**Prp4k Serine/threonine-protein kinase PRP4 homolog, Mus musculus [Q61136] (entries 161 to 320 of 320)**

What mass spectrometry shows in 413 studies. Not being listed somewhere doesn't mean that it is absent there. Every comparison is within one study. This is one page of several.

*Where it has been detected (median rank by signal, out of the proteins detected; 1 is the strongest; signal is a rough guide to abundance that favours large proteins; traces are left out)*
  blood basophils [rank 2400 of 3700 (1 study)]
  heart [rank 2800 of 4700 (4 studies, 2400 to 4300)]
  osteoclasts [rank 2400 of 3400 (1 study)]
  skeletal muscle [rank 3200 of 6100 (2 studies, 1800 to 4600)]
  brown adipose tissue [rank 3200 of 6300 (2 studies, 2900 to 3600)]
  colon [rank 3200 of 6100 (6 studies, 2100 to 4500)]
  immortalized macrophages [rank 2900 of 4900 (1 study)]
  kidney [rank 3100 of 5800 (14 studies, middle half 2600 to 3700)]
  liver [rank 3200 of 6000 (33 studies, middle half 2300 to 3700)]
  cultured microglia [rank 3500 of 7000 (1 study)]
  ileum [rank 3200 of 6100 (1 study)]
  intestine [rank 3700 of 7800 (2 studies, 3100 to 4200)]
  right atrium [rank 3100 of 5500 (1 study)]
  reprogrammed hepatocytes [rank 2600 of 3800 (1 study)]
  T-cell blasts [rank 2700 of 4100 (1 study)]
  CLU177 cells [rank 2700 of 4100 (1 study)]
  proximal colon [rank 3300 of 5900 (1 study)]
  Hoxb8-derived macrophages [rank 3100 of 5100 (2 studies, 2600 to 3500)]
  calvarial osteoblasts [rank 3000 of 4800 (1 study)]
  glomeruli [rank 4300 of 9700 (1 study)]
  pancreas [rank 3800 of 7400 (2 studies, 3300 to 4300)]
  lung [rank 3500 of 6500 (12 studies, middle half 2700 to 3900)]
  hypothalamus [rank 3600 of 6700 (2 studies, 3200 to 4000)]
  neuroblastoma tumor [rank 4000 of 8200 (2 studies)]
  stomach [rank 3900 of 7700 (2 studies, 3700 to 4100)]
  forebrain excitatory neurons [rank 3000 of 4700 (1 study)]
  distal colon [rank 3400 of 6000 (1 study)]
  liver endothelial cells [rank 2900 of 4100 (1 study)]
  pancreatic cancer organoids [rank 3200 of 5100 (1 study)]
  visceral adipose tissue [rank 4200 of 8700 (1 study)]
  left atrium [rank 3300 of 5500 (1 study)]
  podocytes [rank 3400 of 5500 (2 studies, 2400 to 4300)]
  pancreatic cancer cells [rank 3900 of 7100 (1 study)]
  subcutaneous adipose tissue [rank 4300 of 8700 (1 study)]
  peritoneal mast cells [rank 3200 of 4700 (1 study)]
  glomerulus [rank 3800 of 6300 (3 studies, 3600 to 3900)]
  tenocytes [rank 3700 of 6200 (1 study)]
  BMA3.1A7 cells [rank 3600 of 5500 (1 study)]
  right ventricle [rank 3500 of 5100 (1 study)]
  hippocampus [rank 4100 of 6300 (8 studies, middle half 3100 to 4200)]
  gonadal adipose tissue [rank 4100 of 6400 (1 study)]
  thoracic aorta [rank 4700 of 7900 (1 study)]
  kidney tubules [rank 4300 of 6600 (1 study)]
  gonadal white adipocytes [rank 4900 of 7600 (1 study)]

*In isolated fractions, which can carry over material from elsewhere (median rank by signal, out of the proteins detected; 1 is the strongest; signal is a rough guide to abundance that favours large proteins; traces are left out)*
  brain, nucleus [rank 250 of 3100 (1 study)]
  liver, pericentric heterochromatin [rank 220 of 2100 (1 study)]
  RAW264.7 cells, exosomes [rank 160 of 790 (1 study)]
  brain, pericentric heterochromatin [rank 360 of 2800 (1 study)]
  liver, nucleus [rank 370 of 2800 (1 study)]
  iKras PDAC cells, RNA-bound proteins (OOPS interface) [rank 370 of 2200 (1 study)]
  pluripotent stem cells, chromatin [rank 630 of 5600 (1 study)]
  embryonic stem cells, chromatin [rank 510 of 3400 (6 studies, 360 to 730)]
  C2C12 cells, nucleus [rank 690 of 5800 (1 study)]
  pachytene/diplotene/diakinesis spermatocytes, chromatin [rank 450 of 2000 (1 study)]
  embryonic fibroblasts, chromatin gradient fraction 2 [rank 480 of 1900 (1 study)]
  early differentiated embryonic stem cells, chromatin [rank 750 of 4200 (1 study)]
  embryonic stem cells, nucleus [rank 930 of 5400 (2 studies, 910 to 960)]
  embryonic stem cells, nuclear extract [rank 760 of 3200 (2 studies, 740 to 770)]
  epiblast stem cells, chromatin [rank 940 of 4000 (1 study)]
  bone marrow, cytoplasm [rank 2100 of 7300 (1 study)]

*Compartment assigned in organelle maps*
  nucleus [liver, RAW264.7 cells]
  nucleus, non-chromatin [E14TG2a cells]

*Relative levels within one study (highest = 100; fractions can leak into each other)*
  microglia 100, cultured microglia 27, BV-2 cells 22
  small intestine 100, bone marrow 92, spleen 84, kidney 82, down to subcutaneous white adipose tissue 47
  fractions of neural stem cells: nucleus 100, whole 29, cytosol 28

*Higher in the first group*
  8-cell embryo vs 4-cell embryo [mouse oocytes and preimplantation embryos]: 1.7× (n=3)
  LPS (24 h) vs untreated, wild type [bone marrow-derived macrophages from mice]: 3× (n=3)
  Beng50 vs untreated, wild-type cells [cultured mouse cells with wild-type ZNG1]: 2.4× (n=4)
  serum/LIF steady state vs 2iL ground state [mouse E14Tg2a embryonic stem cells]: 1.5× (n=3)
  120 h vs 0 h [mouse embryonic stem cell-derived gastruloids]: 1.6× (n=3)
  Western diet with sugar water vs low-fat control diet [liver of adult male B6129SF1/J mice]: 3.3× (n=10)
  osmotic stress (sucrose 450 mosm/L, 24 h) vs control medium, both Bpgm knockdown [mouse embryonic fibroblast (MEF) cells]: 2.1× (n=5)
  4F mini-oocytes (day 21) vs in vivo fully grown oocytes [oocyte-like cells (mini-oocytes) induced in culture from mouse embryonic stem cells vs fully grown oocytes collected from ovaries of mice]: 5.3× (n=3)
  8F mini-oocytes (day 21) vs in vivo fully grown oocytes [oocyte-like cells (mini-oocytes) induced in culture from mouse embryonic stem cells vs fully grown oocytes collected from ovaries of mice]: 3.4× (n=3)

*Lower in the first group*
  activated vs naive [primary B cells from mouse lymph nodes]: 1.7× (n=3)
  TLR9 ligand added vs none, in wild-type B cells stimulated with anti-IgM and anti-CD40 [splenic CD23+ B cells from mice, purified and stimulated in vitro]: 1.4× (n=4)
  TLR9 ligand added vs none, in Rock1 knockout B cells stimulated with anti-IgM and anti-CD40 [splenic CD23+ B cells from mice, purified and stimulated in vitro]: 1.5× (n=4)
  anti-CD40 + IL-4 (40 h) vs naive [B cells purified from lymph nodes of adult C57BL/6 mice]: 1.6× (n=3)
  anti-IgM + anti-CD40 + IL-4 (40 h) vs naive [B cells purified from lymph nodes of adult C57BL/6 mice]: 1.5× (n=3)
  2i + LIF medium vs serum + LIF medium [chromatin purified by SPACE from 46C mouse embryonic stem cells]: 1.6× (n=2)
  Elp3 knockout vs control, both DMSO [mouse EPP2 pancreatic cancer cells with doxycycline-induced Cas9]: 1.6× (n=5)
  Ctu1 knockout vs control, both with 50 nM rapamycin [mouse EPP2 pancreatic cancer cells with doxycycline-induced Cas9]: 1.6× (n=5)
  50 nM rapamycin (40 h) vs DMSO in Ctu1 knockout cells [mouse EPP2 pancreatic cancer cells with doxycycline-induced Cas9]: 1.6× (n=5)
  day 4 neutrophils vs day 0 progenitors, control cells [neutrophils differentiated from mouse Hoxb8 cells for 4 days vs mouse Hoxb8 cell-derived progenitors, before differentiation]: 2.5× (n=3)
  4 weeks vs 1 week of age [kidney of C57BL/6J mice]: 1.5× (n=10)
  MARCH1 overexpression vs control vector [cell-surface proteins captured from mouse M1 myeloid leukemia cells]: 1.5× (n=5)
  IgE, IL-4 and IL-33 vs untreated [cultured primary mouse mast cells]: 1.5× (n=4)
  cycloheximide vs control [mouse NIH/3T3 fibroblasts]: 1.8× (n=4)
  24 h 2D culture of primary hepatocytes vs whole liver [primary hepatocytes isolated from liver of adult male C57BL/6NTac mice and 2D-cultured vs liver of adult male C57BL/6NTac mice]: 2.1× (n=8)

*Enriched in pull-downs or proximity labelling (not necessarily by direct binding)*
  anti-RBM5 mouse antibody pull-down vs no-antibody control, R6/2 model [brain tissue of wild-type and R6/2 Huntington's disease model mice, co-immunoprecipitation]: quantified only in HD RBM5 mouse Ab (n=4)
  EU-labelled vs no-EU control, 2 h of NANOG degradation [EU-RNA click-chemistry pull-downs from mouse embryonic stem cells]: 7.6× (n=3)
  EU-labelled vs no-EU control, 6 h of NANOG degradation [EU-RNA click-chemistry pull-downs from mouse embryonic stem cells]: 5.1× (n=3)
  HRP-coated E. coli phagosome labeling vs unlabeled E. coli control [phagosome lumen proximity-labeling pull-downs from immortalized mouse bone marrow-derived macrophages]: quantified only in HRP E. coli (n=3)
  TRF2 ChIP vs IgG ChIP [ChIP pull-downs of crosslinked chromatin from mouse liver]: 18× (n=4)
  anti-ARGLU1 pull-down vs IgG, both vehicle-treated [RIME antibody pull-downs from mouse Neuro-2a cells]: quantified only in ARGLU1 vehicle (n=2)
  anti-ARGLU1 pull-down vs IgG, both dexamethasone-treated [RIME antibody pull-downs from mouse Neuro-2a cells]: quantified only in ARGLU1 dexamethasone (n=2)
  MCM2-TurboID pull-down vs control [streptavidin pull-downs of biotinylated proteins from S-phase synchronized mouse NIH3T3 cells]: 6.1× (n=2)
  POLE3-TurboID pull-down vs control [streptavidin pull-downs of biotinylated proteins from S-phase synchronized mouse NIH3T3 cells]: 5.6× (n=2)
  FLAG-Trnp1 pull-down vs untagged Trnp1 control [anti-FLAG pull-downs from nuclear extracts of mouse P19 cells expressing Trnp1]: 2.2× (n=3)
  EED pull-down from wild-type vs Eed knockout cells [anti-EED pull-downs from mouse trophoblast stem cells]: 4.9× (n=3)

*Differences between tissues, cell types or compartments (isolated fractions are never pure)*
  brain capillary fraction vs whole brain lysate [Mus musculus]: 1.9× higher (n=4)
  isolated brain endothelial cells vs full brain tissue [Mus musculus]: 3.8× higher (n=4)
  GFP-positive interneurons vs GFP-negative cells, both from sham mice [Mus musculus]: 1.6× higher (n=6)
  kidney vs liver, ZT4 [Mus musculus nuclear extract]: 1.7× lower (n=3)
  lung vs liver, ZT7 [Mus musculus nuclear extract]: 2.5× lower (n=3)
  nucleus vs whole cell input [mouse neural stem cells]: 3.5× higher (n=4)
  nucleus vs cytosol [mouse neural stem cells]: 3.5× higher (n=4)
  podocytes vs endothelial cells [Mus musculus]: 1.7× lower (n=5)
  outer nuclear layer vs photoreceptor segments, in control mice [Mus musculus]: 2.2× higher (n=6)
  TIS vs parental cell lysate [Mus musculus T-cell blasts]: 3.1× higher (n=3)

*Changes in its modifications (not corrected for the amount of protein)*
  S132 phosphorylation (Q61136): chronic insulin vs untreated, both insulin-stimulated [mouse 3T3-L1 adipocytes differentiated in culture]: 3× lower (n=4)
  S143 phosphorylation (Q61136): TNF vs untreated, both unstimulated [mouse 3T3-L1 adipocytes differentiated in culture]: 2× lower (n=4)
  S143 and/or S145 phosphorylation (Q61136): Ybx1 shRNA knockdown vs non-targeting shRNA [mouse Ba/F3 pro-B cells expressing JAK2 V617F]: 26× higher (n=4)
  S143 and/or S145 phosphorylation (Q61136): P301S (PS19) tauopathy model vs wild type [brain (anterior left hemisphere) of mice]: 1.7× lower (n=4)
  S180 phosphorylation (Q61136): Ybx1 shRNA knockdown vs non-targeting shRNA [mouse Ba/F3 pro-B cells expressing JAK2 V617F]: 4.9× higher (n=4)
  S180 phosphorylation (Q61136): 72 h of epiblast-like cell induction vs untreated [mouse embryonic stem cells (E14TG2a) differentiated towards epiblast-like cells]: 3.6× higher (n=4)
  S21 phosphorylation (Q61136): JAK2 V617F vs wild-type JAK2, both untreated [mouse Ba/F3 pro-B cells expressing JAK2]: 2× lower (n=4)
  S21 phosphorylation (Q61136): EPO vs untreated, wild-type JAK2 [mouse Ba/F3 pro-B cells expressing JAK2]: 1.5× lower (n=4)
  S21 phosphorylation (Q61136): Ybx1 shRNA knockdown vs non-targeting shRNA [mouse Ba/F3 pro-B cells expressing JAK2 V617F]: 1.8× lower (n=4)
  S24 phosphorylation (Q61136): quizartinib (24 h) vs untreated [mouse Ba/F3 cells expressing FLT3-ITD with the insertion in the juxtamembrane domain]: 1.6× higher (n=4)
  S240 and/or S242 phosphorylation (Q61136): chronic insulin vs untreated, both insulin-stimulated [mouse 3T3-L1 adipocytes differentiated in culture]: 1.8× lower (n=4)
  S240 and/or S242 phosphorylation (Q61136): dexamethasone vs untreated, both insulin-stimulated [mouse 3T3-L1 adipocytes differentiated in culture]: 1.6× lower (n=4)
  S240 and/or S242 phosphorylation (Q61136): TNF vs untreated, both insulin-stimulated [mouse 3T3-L1 adipocytes differentiated in culture]: 1.6× lower (n=4)
  S258 phosphorylation (Q61136): Ybx1 shRNA knockdown vs non-targeting shRNA [mouse Ba/F3 pro-B cells expressing JAK2 V617F]: 1.8× higher (n=4)
  S278 phosphorylation (Q61136): chronic insulin vs untreated, both insulin-stimulated [mouse 3T3-L1 adipocytes differentiated in culture]: 1.7× lower (n=4)
  S278 phosphorylation (Q61136): TNF vs untreated, both unstimulated [mouse 3T3-L1 adipocytes differentiated in culture]: 1.6× lower (n=4)
  S292 and/or S294 phosphorylation (Q61136): chronic insulin vs untreated, both insulin-stimulated [mouse 3T3-L1 adipocytes differentiated in culture]: 1.8× lower (n=4)
  S292 and/or S294 phosphorylation (Q61136): dexamethasone vs untreated, both insulin-stimulated [mouse 3T3-L1 adipocytes differentiated in culture]: 1.5× lower (n=4)
  S292 and/or S294 phosphorylation (Q61136): TNF vs untreated, both insulin-stimulated [mouse 3T3-L1 adipocytes differentiated in culture]: 1.6× lower (n=4)
  S33 phosphorylation (Q61136): 72 h of epiblast-like cell induction vs untreated [mouse embryonic stem cells (E14TG2a) differentiated towards epiblast-like cells]: 2.9× higher (n=4)
  S33 phosphorylation (Q61136): day 3 vs day 1 after plating, wild-type Erk1 [mouse NIH3T3 cell clones stably expressing human Erk1]: 1.9× higher (n=3)
  S354 and/or S356 phosphorylation (Q61136): TNF vs untreated, both unstimulated [mouse 3T3-L1 adipocytes differentiated in culture]: 2.1× lower (n=4)
  S366 phosphorylation (Q61136): EPO vs untreated, wild-type JAK2 [mouse Ba/F3 pro-B cells expressing JAK2]: 1.5× lower (n=4)
  S366 phosphorylation (Q61136): Ybx1 shRNA knockdown vs non-targeting shRNA [mouse Ba/F3 pro-B cells expressing JAK2 V617F]: 1.6× higher (n=4)
  S366 and/or S368 phosphorylation (Q61136): TNF vs untreated, both unstimulated [mouse 3T3-L1 adipocytes differentiated in culture]: 2.3× lower (n=4)
  S366 and/or S368 phosphorylation (Q61136): hepatocyte Lkb1 knockout vs wild type, fasted [liver of adult male fasted mice with inducible hepatocyte-specific Lkb1 deletion or Cre-negative Lkb1 flox littermate controls]: 45× lower (n=4)
  S368 phosphorylation (Q61136): EPO vs untreated, wild-type JAK2 [mouse Ba/F3 pro-B cells expressing JAK2]: 1.5× lower (n=4)
  S368 phosphorylation (Q61136): Ybx1 shRNA knockdown vs non-targeting shRNA [mouse Ba/F3 pro-B cells expressing JAK2 V617F]: 1.6× higher (n=4)
  S381 phosphorylation (Q61136): ruxolitinib and EPO vs EPO alone, wild-type JAK2 [mouse Ba/F3 pro-B cells expressing JAK2]: quantified only in WT RUX+EPO (n=4)
  S431 phosphorylation (Q61136): chronic insulin vs untreated, both insulin-stimulated [mouse 3T3-L1 adipocytes differentiated in culture]: 1.9× lower (n=4)
  S431 phosphorylation (Q61136): dexamethasone vs untreated, both insulin-stimulated [mouse 3T3-L1 adipocytes differentiated in culture]: 1.6× lower (n=4)
  S431 phosphorylation (Q61136): TNF vs untreated, both insulin-stimulated [mouse 3T3-L1 adipocytes differentiated in culture]: 1.6× lower (n=4)
  S431 phosphorylation (Q61136): TNF vs untreated, both unstimulated [mouse 3T3-L1 adipocytes differentiated in culture]: 1.7× lower (n=4)
  S431 phosphorylation (Q61136): TrkC D240A;D242A knock-in vs wild type [cortex of 4-6 week-old mice]: 1.3× higher (n=4)
  S437 phosphorylation (Q61136): JAK2 V617F vs wild-type JAK2, both untreated [mouse Ba/F3 pro-B cells expressing JAK2]: 2.1× lower (n=4)
  S61 phosphorylation (Q61136): JAK2 V617F vs wild-type JAK2, both untreated [mouse Ba/F3 pro-B cells expressing JAK2]: quantified only in WT untreated (n=4)
  S62 phosphorylation (Q61136): JAK2 V617F vs wild-type JAK2, both untreated [mouse Ba/F3 pro-B cells expressing JAK2]: quantified only in WT untreated (n=4)
  S8 phosphorylation (Q61136): day 3 vs day 1 after plating, Erk1 R84H [mouse NIH3T3 cell clones stably expressing human Erk1]: 1.8× lower (n=3)
  S837 phosphorylation (Q61136): ruxolitinib and EPO vs EPO alone, wild-type JAK2 [mouse Ba/F3 pro-B cells expressing JAK2]: 2.6× higher (n=4)
  S88 phosphorylation (Q61136): Fgfr2 lacking exon 18 overexpression vs GFP [mouse NMuMG mammary epithelial cells stably expressing the indicated construct]: 6.5× lower (n=4)
  S88 and/or S94 phosphorylation (Q61136): ErbB2 knock-in with ERRα knockout vs wild type [hearts of 15-week-old male FVB mice]: 2.7× higher (n=5)
  S94 phosphorylation (Q61136): chronic insulin vs untreated, both insulin-stimulated [mouse 3T3-L1 adipocytes differentiated in culture]: 1.6× lower (n=4)
  S94 phosphorylation (Q61136): P301S (PS19) tauopathy model vs wild type [brain (anterior left hemisphere) of mice]: 2.1× lower (n=4)
  S94 phosphorylation (Q61136): 32 °C vs 37 °C, both in 350 mOsm/l medium [quiescent primary lung fibroblasts from mice, grown to confluence in culture]: 1.3× higher (n=2)
  S94 phosphorylation (Q61136): Fgfr2 lacking exon 18 overexpression vs GFP [mouse NMuMG mammary epithelial cells stably expressing the indicated construct]: 5.2× lower (n=4)
  Y849 phosphorylation (Q61136): chronic insulin vs untreated, both insulin-stimulated [mouse 3T3-L1 adipocytes differentiated in culture]: 1.6× lower (n=4)
  Y849 phosphorylation (Q61136): TNF vs untreated, both insulin-stimulated [mouse 3T3-L1 adipocytes differentiated in culture]: 1.8× lower (n=4)
  Y849 phosphorylation (Q61136): dexamethasone vs untreated, both unstimulated [mouse 3T3-L1 adipocytes differentiated in culture]: 1.8× lower (n=4)
  Y849 phosphorylation (Q61136): TNF vs untreated, both unstimulated [mouse 3T3-L1 adipocytes differentiated in culture]: 2.2× lower (n=4)
  Y849 phosphorylation (Q61136): TCR stimulation (120 s) vs unstimulated [short-term expanded primary CD4+ T cells from mouse lymph nodes and spleen]: 1.6× lower (n=3)